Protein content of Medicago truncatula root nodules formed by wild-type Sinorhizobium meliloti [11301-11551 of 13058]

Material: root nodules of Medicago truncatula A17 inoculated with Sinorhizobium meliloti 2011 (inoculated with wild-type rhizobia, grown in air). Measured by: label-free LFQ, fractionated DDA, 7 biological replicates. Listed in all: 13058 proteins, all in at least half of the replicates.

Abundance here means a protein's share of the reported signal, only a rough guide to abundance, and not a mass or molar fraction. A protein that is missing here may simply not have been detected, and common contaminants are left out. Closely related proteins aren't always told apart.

Id	Accession	Protein	Organism	Amount (ppm)	Detected in
A2Q4I2	A2Q4I2	Arogenate/prephenate dehydratase	Medicago truncatula	4.4	7/7
A0A072TZ01	A0A072TZ01	ABIL1-like protein	Medicago truncatula	4.4	6/7
dctB	dctB	C4-dicarboxylate transport sensor protein	Sinorhizobium meliloti	4.4	6/7
MTR_2g091130	A0A072VBT0	Transcription factor GTE4-like protein	Medicago truncatula	4.4	5/7
25479666	A0A072TIL7	Calmodulin-binding protein	Medicago truncatula	4.4	4/7
ID:35938078	ID:35938078	Putative sugar ABC transporter	Sinorhizobium meliloti	4.4	7/7
11430158	G7LJJ7	Putative tetraspanin/Peripherin	Medicago truncatula	4.4	6/7
11406165	G7L7A0	Heat shock transcription factor A4A	Medicago truncatula	4.4	7/7
ID:35919863	ID:35919863	Transcriptional regulator,LysR family	Sinorhizobium meliloti	4.4	7/7
25484123	G7ZZK8	Cofilin/actin-depolymerizing factor-like protein	Medicago truncatula	4.4	7/7
25485739	A0A072VR83	Pectate lyase	Medicago truncatula	4.4	5/7
11420162	G7J467	Serine hydroxymethyltransferase	Medicago truncatula	4.4	7/7
11437221	G7KBZ3	Putative E3 SUMO protein ligase	Medicago truncatula	4.4	7/7
A0A072UZZ2	A0A072UZZ2	NAD/NADH kinase family protein	Medicago truncatula	4.4	7/7
11431926	G7I912	Cytokinin oxidase/dehydrogenase-like protein	Medicago truncatula	4.4	7/7
25492033	A0A072UJF9	Histone-lysine N-methyltransferase ATXR3	Medicago truncatula	4.4	4/7
A0A072VC32	A0A072VC32	Putative aminoacyltransferase, E1 ubiquitin-activating enzyme	Medicago truncatula	4.4	6/7
ID:35937710	ID:35937710	hypothetical protein	Sinorhizobium meliloti	4.4	7/7
MTR_8g098345	A0A072U5D4	UDP-N-acetylmuramyl-tripeptide synthetase	Medicago truncatula	4.4	7/7
25491490	A0A072UGZ2	DUF674 family protein	Medicago truncatula	4.4	6/7
A0A072TMP6	A0A072TMP6	Myb transcription factor	Medicago truncatula	4.4	4/7
MTR_1g080760	A0A072VNL5	PRA1 family protein	Medicago truncatula	4.4	5/7
11440408	G7J2H9	Putative transcription factor MYB family	Medicago truncatula	4.4	6/7
ID:35968779	ID:35968779	Hypothetical protein	Sinorhizobium meliloti	4.4	7/7
11439575	G7JLR5	GRAS family transcription factor	Medicago truncatula	4.4	7/7
25485989	I3SJN2	Shaggy-like kinase dzeta	Medicago truncatula	4.4	7/7
A0A072TRR0	A0A072TRR0	Transducin/WD-like repeat-protein	Medicago truncatula	4.4	7/7
A0A072USK3	A0A072USK3	Putative transcription factor bHLH family	Medicago truncatula	4.4	7/7
G7ZYR7	G7ZYR7	Intracellular protein transporter USO1-like protein, putative	Medicago truncatula	4.4	6/7
G7JBC7	G7JBC7	DNA topoisomerase	Medicago truncatula	4.4	7/7
11416429	B7FK55	Isochorismatase hydrolase family protein	Medicago truncatula	4.4	5/7
A0A072UY40	A0A072UY40	Cytochrome P450 family protein	Medicago truncatula	4.4	7/7
speB2	speB2	Putative agmatinase	Sinorhizobium meliloti	4.4	6/7
11407630	G7IBQ9	Isopenicillin N epimerase-like protein	Medicago truncatula	4.4	7/7
11420255	G7JLK8	Polygalacturonase/glycoside hydrolase family protein	Medicago truncatula	4.4	6/7
11439308	G7IK85	Mg-protoporphyrin IX chelatase	Medicago truncatula	4.4	6/7
MTR_7g097020	A0A072U494	RING-type E3 ubiquitin transferase	Medicago truncatula	4.4	6/7
11429307	G7J8L0	Histone chaperone ASF1B-like protein	Medicago truncatula	4.3	5/7
25496530	A0A072U9V6	C2H2-like zinc finger protein, putative	Medicago truncatula	4.3	7/7
ID:35936973	ID:35936973	putative oxidoreductase	Sinorhizobium meliloti	4.3	6/7
25497817	A0A072TWY9	Plant/MOJ10-14 protein	Medicago truncatula	4.3	5/7
11415092	G7IAQ7	BAG family molecular chaperone regulator-like protein	Medicago truncatula	4.3	7/7
G7K7B6	G7K7B6	Alpha-soluble NSF attachment protein	Medicago truncatula	4.3	7/7
11420120	G7JWG8	Kinase phosphorylation protein	Medicago truncatula	4.3	6/7
ID:35967528	ID:35967528	Transcription regulator AsnC family	Sinorhizobium meliloti	4.3	6/7
MTR_0175s0030	A0A072TGI2	Telomerase activating protein Est1	Medicago truncatula	4.3	5/7
25495342	A0A072U6P6	LRR receptor-like kinase family protein	Medicago truncatula	4.3	6/7
11413194	G7IT00	Uncharacterized protein	Medicago truncatula	4.3	5/7
25484460	A0A072VL87	DUF2361 family protein	Medicago truncatula	4.3	6/7
btaB	btaB	S-adenosylmethionine : diacylgycerolhomoserine-N-methyltransferase	Sinorhizobium meliloti	4.3	7/7
11420139	G7L4R0	Magnesium-protoporphyrin IX monomethyl ester cyclase	Medicago truncatula	4.3	7/7
ID:35968004	ID:35968004	Transcription regulator,TetR family	Sinorhizobium meliloti	4.3	6/7
A0A072TG74	A0A072TG74	Ribonucleoside-diphosphate reductase small chain	Medicago truncatula	4.3	7/7
25496829	A0A072UC43	Receptor-like kinase	Medicago truncatula	4.3	7/7
25493851	A0A072UQM8	HNH endonuclease domain protein	Medicago truncatula	4.3	5/7
11422396	G7KZV0	Translation factor GUF1 homolog, mitochondrial	Medicago truncatula	4.3	7/7
MTR_1g083780	G7I9F4	Protein dehydration-induced-like protein	Medicago truncatula	4.3	6/7
11407286	G7IR58	Putative myosin ATPase	Medicago truncatula	4.3	7/7
MTR_2g017980	G7ILU3	DNA polymerase III subunit gamma/tau	Medicago truncatula	4.3	7/7
ID:35934642	ID:35934642	putative hemolysin-type calcium-binding protein	Sinorhizobium meliloti	4.3	7/7
11433815	G7KTL1	Oligopeptide transporter OPT family protein	Medicago truncatula	4.3	4/7
11440295	G7JGL6	Adenylate cyclase	Medicago truncatula	4.3	6/7
25491223	A0A072URT6	Putative iron-chelate-transporting ATPase	Medicago truncatula	4.3	6/7
11440447	G7KWC0	Dirigent protein	Medicago truncatula	4.3	4/7
fdsD	fdsD	Putative NAD-dependent formate dehydrogenase delta subunit	Sinorhizobium meliloti	4.3	7/7
MTR_5g076010	G7K5W6	PPR containing plant protein	Medicago truncatula	4.3	4/7
puuA	puuA	Putative Gamma-glutamylputrescine synthetase	Sinorhizobium meliloti	4.3	7/7
25495874	A0A072UIG3	Putative exodeoxyribonuclease I	Medicago truncatula	4.3	7/7
idnO1	idnO1	IdnO1 gluconate 5-dehydrogenase	Sinorhizobium meliloti	4.3	7/7
11443315	G7IFH4	Uncharacterized protein	Medicago truncatula	4.3	5/7
11424575	G7KWA7	Putative S-adenosyl-L-methionine-dependent methyltransferase	Medicago truncatula	4.3	6/7
MTR_2g005600	G7IN70	Smg-4/UPF3 family protein	Medicago truncatula	4.3	7/7
11435765	A2Q5P5	PHD finger protein ING	Medicago truncatula	4.3	5/7
11440106	G7JKG2	Tyrosine specific protein phosphatase family protein	Medicago truncatula	4.3	5/7
11430098	G7KG11	DEAD-box ATP-dependent RNA helicase	Medicago truncatula	4.3	7/7
25489593	A0A072V072	BZIP transcription factor	Medicago truncatula	4.3	7/7
ID:35917175	ID:35917175	hypothetical protein	Sinorhizobium meliloti	4.3	6/7
25494233	A0A072UTW6	DUF4408 domain protein	Medicago truncatula	4.3	6/7
ID:35935489	ID:35935489	hypothetical protein	Sinorhizobium meliloti	4.3	7/7
25495863	I3T5G8	Syntaxin of plants 122 protein	Medicago truncatula	4.3	6/7
25494222	A0A072V2Z1	DNA repair protein RecA, putative	Medicago truncatula	4.3	7/7
25486206	B3U397	Putative transcription factor WRKY family	Medicago truncatula	4.3	6/7
25496261	B7FI98	Choline/ethanolamine kinase	Medicago truncatula	4.3	7/7
25485386	A0A072VRK6	Glycosyltransferase	Medicago truncatula	4.3	7/7
MTR_5g013260	G7JXH3	FAD/NAD(P)-binding oxidoreductase family protein	Medicago truncatula	4.3	5/7
25495301	A0A072U5Q9	Putative peptidase Do	Medicago truncatula	4.3	5/7
25501943	A0A072TTZ9	Nudix family hydrolase	Medicago truncatula	4.3	7/7
11424447	G7I4T8	Cyclin-dependent kinase	Medicago truncatula	4.3	5/7
G7IU78	G7IU78	Serine/Threonine-kinase rlckvii-like protein, putative	Medicago truncatula	4.3	7/7
25486687	B7FHD8	Charged multivesicular body protein	Medicago truncatula	4.3	5/7
ID:35936197	ID:35936197	Putative transcriptional regulator,LysR family protein	Sinorhizobium meliloti	4.3	6/7
MTR_3g035600	G7J0Z5	Photosystem I P700 chlorophyll A apoprotein A2	Medicago truncatula	4.3	5/7
11423230	G7K2W6	Glycosyltransferase	Medicago truncatula	4.3	7/7
11438618	G7LHC6	Tubulin beta chain	Medicago truncatula	4.2	6/7
11417022	G7LBD9	Microtubule-associated protein 70-1	Medicago truncatula	4.2	5/7
ID:35922059	ID:35922059	hypothetical protein	Sinorhizobium meliloti	4.2	5/7
ID:35920865	ID:35920865	Non-heme haloperoxidase	Sinorhizobium meliloti	4.2	7/7
11443565	G7LC46	Naringenin 3-dioxygenase (Flavanone-3-hydroxylase)	Medicago truncatula	4.2	7/7
MTR_3g011920	A0A072UUC7	PPR containing plant-like protein	Medicago truncatula	4.2	4/7
A0A072VKD6	A0A072VKD6	Putative transcription factor C2H2 family	Medicago truncatula	4.2	7/7
MTR_5g037080	G7K6Z9	MYB-like transcription factor family protein	Medicago truncatula	4.2	7/7
25487209	A0A072VK83	Pmr5/Cas1p GDSL/SGNH-like acyl-esterase family protein	Medicago truncatula	4.2	6/7
25495300	A0A072U6K2	ATP-dependent RNA helicase SUPV3L1	Medicago truncatula	4.2	6/7
ID:35967821	ID:35967821	hypothetical protein	Sinorhizobium meliloti	4.2	6/7
25497814	A0A072TXV8	C2H2-type zinc finger protein	Medicago truncatula	4.2	4/7
25485504	A0A072W1R5	Alpha-glucosidase	Medicago truncatula	4.2	7/7
ID:35935483	ID:35935483	Hypothetical protein	Sinorhizobium meliloti	4.2	6/7
G7JA89	G7JA89	ABC transporter-like protein	Medicago truncatula	4.2	7/7
MTR_5g012525	A0A072UCW9	Scavenger mRNA decapping enzyme carboxy-term-binding protein	Medicago truncatula	4.2	4/7
MTR_6g079920	G7KLL5	Pentatricopeptide (PPR) repeat protein	Medicago truncatula	4.2	4/7
G7JFJ8	G7JFJ8	Translation initiation factor IF-3	Medicago truncatula	4.2	7/7
11412364	G7KFJ0	Tubby C 2 protein	Medicago truncatula	4.2	5/7
11407542	G7KEX6	Chromosome condensation regulator RCC1 repeat protein	Medicago truncatula	4.2	7/7
ID:35973240	ID:35973240	hypothetical protein	Sinorhizobium meliloti	4.2	4/7
A0A072TPV0	A0A072TPV0	Putative AAA domain-containing protein, R3H	Medicago truncatula	4.2	7/7
11429848	G7K2X2	Putative geranylgeranyl diphosphate reductase	Medicago truncatula	4.2	7/7
A0A072UD34	A0A072UD34	Methionine aminopeptidase	Medicago truncatula	4.2	6/7
A0A072V3T4	A0A072V3T4	PLAC8 family protein	Medicago truncatula	4.2	5/7
G7J3Z0	G7J3Z0	Putative serine--tRNA ligase	Medicago truncatula	4.2	6/7
A0A072VPT7	A0A072VPT7	DUF566 family protein	Medicago truncatula	4.2	5/7
ID:35968942	ID:35968942	hypothetical protein,signal peptide	Sinorhizobium meliloti	4.2	6/7
25499996	A0A072TLQ6	DUF247 domain protein	Medicago truncatula	4.2	5/7
25480425	A0A072TG97	Pmr5/Cas1p GDSL/SGNH-like acyl-esterase family protein	Medicago truncatula	4.2	6/7
25486632	A0A072VHW6	Putative soyasaponin III rhamnosyltransferase	Medicago truncatula	4.2	7/7
ID:35935243	ID:35935243	Putative efflux transmembrane protein	Sinorhizobium meliloti	4.2	7/7
ade1	ade1	Putative adenine deaminase	Sinorhizobium meliloti	4.2	7/7
11437265	G7KI11	MAP kinase kinase	Medicago truncatula	4.2	7/7
G7K7R3	G7K7R3	Tyrosine kinase family protein	Medicago truncatula	4.2	6/7
A0A072V1E3	A0A072V1E3	Nuclear protein ZAP, related protein, putative	Medicago truncatula	4.2	7/7
MTR_5g067980	G7KD91	SNF2 domain protein/helicase domain protein	Medicago truncatula	4.2	6/7
ID:35922075	ID:35922075	Hypothetical protein	Sinorhizobium meliloti	4.2	6/7
G7I4F1	G7I4F1	Bromo-adjacent-like (BAH) domain protein	Medicago truncatula	4.2	7/7
11437348	G7J925	Uncharacterized protein	Medicago truncatula	4.2	7/7
nagA	nagA	putative N-acetylglucosamine-6-phosphate deacetylase	Sinorhizobium meliloti	4.2	6/7
25487485	A0A072VBZ2	GDSL-like lipase/acylhydrolase	Medicago truncatula	4.2	7/7
11425589	G7J4G1	Plastocyanin-like domain protein	Medicago truncatula	4.2	7/7
25480941	A0A072TFQ2	Putative UDP-glucuronate 4-epimerase	Medicago truncatula	4.2	5/7
25484802	A0A072VYZ6	DUF3595 family protein	Medicago truncatula	4.2	7/7
A0A072VMI2	A0A072VMI2	Guanine nucleotide-binding protein subunit gamma 2	Medicago truncatula	4.2	7/7
11409018	G7IE33	E2F transcription factor	Medicago truncatula	4.2	6/7
phnK	phnK	Putative phosphonate uptake ABC transporter ATP-binding protein	Sinorhizobium meliloti	4.2	5/7
rps15	G7JVL8	30S ribosomal protein S15	Medicago truncatula	4.2	5/7
betT	betT	Choline-glycine betaine transporter induced by an osmotic shock	Sinorhizobium meliloti	4.2	7/7
soxB	soxB	Sarcosine oxidase beta subunit	Sinorhizobium meliloti	4.2	6/7
11422360	G7I341	Myotubularin-like phosphatase II-like protein	Medicago truncatula	4.2	6/7
A0A072VQH8	A0A072VQH8	Calmodulin-binding heat-shock protein	Medicago truncatula	4.2	6/7
11445345	G7IXT8	Vesicle transport protein	Medicago truncatula	4.2	5/7
MTR_2g022990	A0A072V5B2	Uncharacterized protein	Medicago truncatula	4.2	7/7
MTR_3g062950	A0A072UYL5	Bis(5-adenosyl)-triphosphatase	Medicago truncatula	4.2	7/7
25501236	A0A072U0Y8	PPR containing plant-like protein	Medicago truncatula	4.2	7/7
A0A072TTY8	A0A072TTY8	Plant/F20M13-60 protein	Medicago truncatula	4.2	6/7
25482303	A0A072VG07	Wall-associated receptor kinase-like protein	Medicago truncatula	4.2	7/7
G7JKD9	G7JKD9	Putative mitochondrial carrier protein	Medicago truncatula	4.1	6/7
A0A072VKM0	A0A072VKM0	LRR receptor-like kinase	Medicago truncatula	4.1	6/7
11442399	G7LE36	Histone deacetylase superfamily protein	Medicago truncatula	4.1	7/7
MTR_7g093000	G7KVB8	Transcription termination factor family protein	Medicago truncatula	4.1	7/7
25499892	B7FMF8	Transmembrane protein, putative	Medicago truncatula	4.1	6/7
25493192	A0A072UNY9	Putative wing apart-like protein	Medicago truncatula	4.1	7/7
11441232	G7JE64	Clathrin assembly plant-like protein, putative	Medicago truncatula	4.1	7/7
25493615	I3S5D2	Phosphatidic acid phosphatase (PAP2) family protein	Medicago truncatula	4.1	4/7
ID:35917643	ID:35917643	hypothetical protein	Sinorhizobium meliloti	4.1	7/7
pcaB	pcaB	3-carboxy-cis,cis-muconate cycloisomerase	Sinorhizobium meliloti	4.1	6/7
11415384	G7IH16	2OG-Fe(II) oxygenase family oxidoreductase	Medicago truncatula	4.1	7/7
MTR_4g124050	G7JR16	Putative xenobiotic-transporting ATPase	Medicago truncatula	4.1	5/7
G7KXA0	G7KXA0	Histone-lysine N-methyltransferase, suvh protein	Medicago truncatula	4.1	7/7
11439410	G7KJ71	Caffeoyl-CoA 3-O-methyltransferase	Medicago truncatula	4.1	6/7
25490155	A0A072V405	LRR receptor-like kinase family protein	Medicago truncatula	4.1	6/7
25491022	A0A072UXA5	Tyrosine--tRNA ligase	Medicago truncatula	4.1	5/7
11433668	G7JX54	LRR Di-glucose-binding protein	Medicago truncatula	4.1	7/7
G7JEA0	G7JEA0	Putative alpha,alpha-trehalose-phosphate synthase (UDP-forming), Trehalose-phosphatase	Medicago truncatula	4.1	7/7
11428585	G7LCK4	Glycosyltransferase	Medicago truncatula	4.1	6/7
phaA2	phaA2	putative Na(+)/H(+)-antiporter	Sinorhizobium meliloti	4.1	6/7
A0A072UGN5	A0A072UGN5	Plant/F14N23-31 protein	Medicago truncatula	4.1	6/7
MTR_7g092250	G7KTL3	Oligopeptide transporter OPT family protein	Medicago truncatula	4.1	7/7
G7KGE4	G7KGE4	Putative transcription factor interactor and regulator Znf-B family	Medicago truncatula	4.1	4/7
11438288	G7KUQ1	LRR receptor-like kinase family protein	Medicago truncatula	4.1	7/7
G7JK12	G7JK12	Filament-plant-like protein, putative	Medicago truncatula	4.1	6/7
ID:35919775	ID:35919775	hypothetical protein	Sinorhizobium meliloti	4.1	6/7
25493193	A0A072UN28	Cytochrome P450 family 71 protein	Medicago truncatula	4.1	7/7
11429173	G7LI06	Glutathione S-transferase, amino-terminal domain protein	Medicago truncatula	4.1	6/7
G7K3K0	G7K3K0	GDSL-like lipase/acylhydrolase	Medicago truncatula	4.1	6/7
11431323	G7L0U5	40S ribosomal protein S24	Medicago truncatula	4.1	6/7
MTR_7g047550	A0A072TZ43	Chromosome condensation regulator RCC1 repeat protein	Medicago truncatula	4.1	4/7
11428029	Q2HTP6	Leucine-rich repeat, plant specific	Medicago truncatula	4.1	7/7
MTR_6g069010	G7KPP3	AT3G52170-like helix-turn-helix domain-containing protein	Medicago truncatula	4.1	7/7
25492876	A0A072UMM0	Transmembrane protein, putative	Medicago truncatula	4.1	5/7
A0A072UMB6	A0A072UMB6	PfkB family carbohydrate kinase	Medicago truncatula	4.1	6/7
11442066	G7JY21	DUF150 family protein	Medicago truncatula	4.1	7/7
25490898	A0A072V7Z1	Putative molybdate transporter 1/2	Medicago truncatula	4.1	5/7
25501608	A0A072TTB8	Histidine kinase-, DNA gyrase B	Medicago truncatula	4.1	6/7
25496962	A0A072UBK0	ABC transporter B family protein	Medicago truncatula	4.1	5/7
11419417	G7I4Z3	Phosphoenolpyruvate carboxylase	Medicago truncatula	4.1	7/7
11407665	G7JEY3	T1.3 protein	Medicago truncatula	4.1	5/7
25479422	A0A072TVW5	Membrane-bound O-acyltransferase family MBOAT protein	Medicago truncatula	4.1	4/7
25482129	A0A072VE77	Putative CRAL-TRIO lipid binding domain, CRAL/TRIO domain-containing protein	Medicago truncatula	4.1	6/7
25489717	A0A072V123	Chalcone and stilbene synthase family protein	Medicago truncatula	4.1	6/7
11408622	G7K438	LRR receptor-like kinase family protein	Medicago truncatula	4.1	5/7
MTR_4g094742	A0A072UNP0	NAD(P)-binding rossmann-fold protein, putative	Medicago truncatula	4.1	4/7
A0A072VGQ3	A0A072VGQ3	Putative transcription factor C2H2 family	Medicago truncatula	4.1	5/7
ID:35918848	ID:35918848	FixL-related histidine kinase	Sinorhizobium meliloti	4.1	7/7
25487135	A0A072VAP9	Glucan endo-1,3-beta-glucosidase-like protein	Medicago truncatula	4.1	6/7
11421725	G7IY27	Putative senescence regulator S40	Medicago truncatula	4.1	5/7
G7JNL5	G7JNL5	BHLH transcription factor-like protein	Medicago truncatula	4.1	6/7
25497412	A0A072TVI9	Putative transcription factor AS2-LOB family	Medicago truncatula	4.1	7/7
25489409	G8A389	Putative GTP-binding protein TrmE/Glycine cleavage system T protein, domain 1	Medicago truncatula	4.1	5/7
A0A072TW07	A0A072TW07	Nucleotide-diphospho-sugar transferase domain protein	Medicago truncatula	4.1	7/7
11413574	G7IXZ5	DUF1296 family protein	Medicago truncatula	4.1	6/7
MTR_3g435040	A0A072UUI6	LRR and NB-ARC domain disease resistance protein	Medicago truncatula	4.1	7/7
A0A072UKW6	A0A072UKW6	FAR-RED impaired response-like protein	Medicago truncatula	4	7/7
ID:35935353	ID:35935353	Diguanylate cyclase	Sinorhizobium meliloti	4	7/7
11412333	G7K6V9	Histone-lysine N-methyltransferase	Medicago truncatula	4	5/7
A0A072V9J5	A0A072V9J5	Embryo defective 2737 protein	Medicago truncatula	4	5/7
25494146	A0A072URI9	Alkaline-phosphatase-like protein	Medicago truncatula	4	6/7
A0A072U9F5	A0A072U9F5	Heavy metal-associated domain protein	Medicago truncatula	4	5/7
G7KNI1	G7KNI1	Putative rRNA-processing protein Fcf1/Utp23	Medicago truncatula	4	4/7
25484916	A0A072VZJ0	Extensin domain-containing protein	Medicago truncatula	4	6/7
ureD	ureD	putative urease accessory protein	Sinorhizobium meliloti	4	6/7
MTR_2g045280	G7IQF5	Cytidine/deoxycytidylate deaminase family protein	Medicago truncatula	4	5/7
11419934	G7K257	Pmr5/Cas1p GDSL/SGNH-like acyl-esterase family protein	Medicago truncatula	4	7/7
G7J6C5	G7J6C5	LNS2 (Lipin/Ned1/Smp2) protein	Medicago truncatula	4	7/7
tolA	tolA	putative signal peptide protein	Sinorhizobium meliloti	4	7/7
A0A072VQB8	A0A072VQB8	Inositol-tetrakisphosphate 1-kinase	Medicago truncatula	4	7/7
MTR_1g086600	G7ICU7	Long-chain fatty acyl CoA ligase	Medicago truncatula	4	7/7
11414230	Q2HTP5	C2HC zinc finger plants domain-containing protein	Medicago truncatula	4	7/7
11435886	G7L3I7	Uncharacterized protein	Medicago truncatula	4	7/7
11422280	G7JKD0	Putative transcription regulator mTERF family	Medicago truncatula	4	7/7
25489148	A0A072UW74	RNA recognition motif	Medicago truncatula	4	6/7
G7LBX2	G7LBX2	LRR receptor-like kinase	Medicago truncatula	4	6/7
11437215	G7LD80	MKS1-like protein	Medicago truncatula	4	6/7
G7KW49	G7KW49	Esterase/lipase/thioesterase family protein	Medicago truncatula	4	6/7
25493086	A0A072UMH8	LRR receptor-like kinase	Medicago truncatula	4	7/7
25489500	A0A072UYW8	Putative telomere length regulation protein	Medicago truncatula	4	6/7
IAR36	Q0GXX3	Auxin conjugate hydrolase	Medicago truncatula	4	7/7
hmgL	hmgL	putative hydroxymethylglutaryl-CoA lyase	Sinorhizobium meliloti	4	4/7
11434455	G7K3U9	Casein kinase II subunit alpha-like protein	Medicago truncatula	4	7/7
A0A072UQS0	A0A072UQS0	Replication protein A subunit	Medicago truncatula	4	7/7
25483057	B7FI89	PHD finger protein ING	Medicago truncatula	4	6/7
25486102	A0A072VF53	Eukaryotic aspartyl protease family protein	Medicago truncatula	4	6/7
I3S3I2	I3S3I2	Putative snRNA-activating protein complex, subunit 3	Medicago truncatula	4	6/7
ID:35916450	ID:35916450	Response regulator	Sinorhizobium meliloti	4	7/7
11445515	G7JR55	Glucan endo-1,3-beta-glucosidase-like protein	Medicago truncatula	4	7/7
11431079	G7IWN5	F-box SKIP23-like protein	Medicago truncatula	4	6/7
A0A072VLH1	A0A072VLH1	Putative rmlC-like jelly roll protein	Medicago truncatula	4	5/7
25490132	A0A072V2H6	Uncharacterized protein	Medicago truncatula	4	7/7
guaD2	guaD2	Putative guanine deaminase	Sinorhizobium meliloti	4	7/7
G7INU9	G7INU9	Peroxidase	Medicago truncatula	4	6/7
25501554	A0A072TS09	Cytosine-specific methyltransferase	Medicago truncatula	4	7/7
ID:35916117	ID:35916117	dehydrogenase	Sinorhizobium meliloti	4	6/7
soxA1	soxA1	Putative sarcosine oxidase alpha subunit transmembrane protein	Sinorhizobium meliloti	4	7/7
eccH2	eccH2	Putative enoyl-CoA hydratase	Sinorhizobium meliloti	4	5/7
ID:35965868	ID:35965868	hypothetical protein	Sinorhizobium meliloti	4	7/7